TGGT1_227650 – putative microtubule-associated protein RP/EB family, Toxoplasma gondii

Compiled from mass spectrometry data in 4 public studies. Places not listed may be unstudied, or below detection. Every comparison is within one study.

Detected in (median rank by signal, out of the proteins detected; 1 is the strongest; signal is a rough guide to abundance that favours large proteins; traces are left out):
- tachyzoites; #1100 of 4400 (3 studies, 740 to 1300)
- cultured cells; #1200 of 2600 (1 study)

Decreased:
- iron depletion (deferoxamine) vs control [Toxoplasma gondii GT1 tachyzoites purified from infected human foreskin fibroblast cultures]: 1.8-fold (n=3)